dnj-7 (J domain-containing protein), Caenorhabditis elegans [P91189]

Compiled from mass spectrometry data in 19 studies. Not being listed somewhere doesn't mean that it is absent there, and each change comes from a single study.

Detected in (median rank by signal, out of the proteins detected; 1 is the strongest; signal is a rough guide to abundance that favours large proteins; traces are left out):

* intestine [no. 750 of 2100 (1 study)]
* young adult [no. 1200 of 5200 (2 studies, 1100 to 1400)]
* whole animal [no. 1300 of 5000 (3 studies, 1100 to 1900)]
* whole body [no. 1600 of 5100 (4 studies, 1300 to 2000)]
* whole organism [no. 1800 of 4100 (6 studies, 1400 to 2200)]
* larva [no. 1700 of 3300 (1 study)]
* dauer larva [no. 1800 of 3100 (1 study)]

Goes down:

* UV-B (60 mJ/cm2, 6 h) vs mock treatment, in whole L1 larvae of Caenorhabditis elegans (wild type N2): 1.5× (n=5)
* day 6 vs day 0, wild type, in insoluble protein aggregates from Caenorhabditis elegans: 2.2× (n=3)
* day 15 vs day 1 of adulthood, wild type, in whole adult C. elegans worms: 2.1× (n=4)
* 200 µg/mL silica nanoparticles vs water mock control, in whole 4-day-old adult Caenorhabditis elegans EG1285 unc-47p::GFP GABAergic reporter worms: 1.7× (n=6)

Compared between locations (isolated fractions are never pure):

* gonad vs intestine, single-worm tissue, in Caenorhabditis elegans: quantified only in intestine, 1 worm (n=6)
* gonad vs intestine, tissue pooled from five worms, in Caenorhabditis elegans: 77× lower (n=4)
* gonad vs intestine, in Caenorhabditis elegans: quantified only in intestine (n=3)